Fkbp14 Peptidyl-prolyl cis-trans isomerase FKBP14, Mus musculus [P59024]

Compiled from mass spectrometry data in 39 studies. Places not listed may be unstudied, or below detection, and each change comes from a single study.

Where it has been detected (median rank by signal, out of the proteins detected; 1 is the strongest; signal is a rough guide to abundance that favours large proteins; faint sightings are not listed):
- orthotopic ovarian tumor	no. 400 of 930 (1 study)
- skin fibroblasts	no. 1600 of 5400 (1 study)
- calvarial osteoblasts	no. 1900 of 4800 (1 study)
- embryonic fibroblasts	no. 2300 of 6400 (9 studies, middle half 1800 to 3200)
- spinal cord stem cell cultures	no. 2500 of 7700 (1 study)
- lung fibroblasts	no. 2600 of 7100 (1 study)
- pericytes	no. 2200 of 5000 (1 study)
- fibroblasts	no. 3000 of 7900 (1 study)
- subcutaneous white adipose tissue	no. 3000 of 6900 (2 studies, 1600 to 4300)
- lymph node fibroblastic reticular cells	no. 1900 of 2800 (1 study)
- mini-oocytes	no. 2800 of 6000 (1 study)
- forepaw	no. 2300 of 3500 (1 study)
- podocytes	no. 3700 of 7400 (1 study)
- skeletal muscle	no. 4000 of 7500 (2 studies, 3400 to 4500)
- MIN6 cells	no. 4200 of 8300 (1 study)
- kidney	no. 4100 of 6800 (1 study)
- hepatoma cells	no. 4800 of 8600 (1 study)
- epididymal white adipose tissue	no. 4300 of 6700 (2 studies, 4000 to 4500)
- testis	no. 4800 of 8400 (3 studies, 4300 to 5400)
- cortical astrocytes	no. 4500 of 6500 (1 study)
- sciatic nerve	no. 4700 of 7100 (2 studies)
- thoracic aorta	no. 5000 of 7900 (1 study)
- lung	no. 6500 of 9400 (2 studies, 6300 to 6700)

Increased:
- 5 uM corticosterone (24 h) vs medium control — mouse brain endothelial bEnd.3 cells — 2.2× (n=5)
- CYLD-deficient vs wild-type, day 3 of reprogramming — mouse embryonic fibroblasts and early iPSC colonies during reprogramming with Yamanaka factors — 1.6× (n=3)
- CYLD-deficient vs wild-type, day 4 of reprogramming — mouse embryonic fibroblasts and early iPSC colonies during reprogramming with Yamanaka factors — 1.6× (n=3)
- Mov10l1 conditional knockout vs littermate control — testes of adult mice — 1.8× (n=5)

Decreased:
- day 3 vs day 0 of reprogramming, CYLD-deficient — mouse embryonic fibroblasts and early iPSC colonies during reprogramming with Yamanaka factors — 1.5× (n=3)
- 32 °C vs 37 °C, both in 350 mOsm/l medium — quiescent primary lung fibroblasts from mice, grown to confluence in culture — 1.3× (n=2)
- Tmed6 knockdown vs control — mouse MIN6 pancreatic beta-cells — 1.7× (n=4)
- 14-week-old vs 4-week-old females — sciatic nerve of C57BL/6J mice — 2.2× (n=3)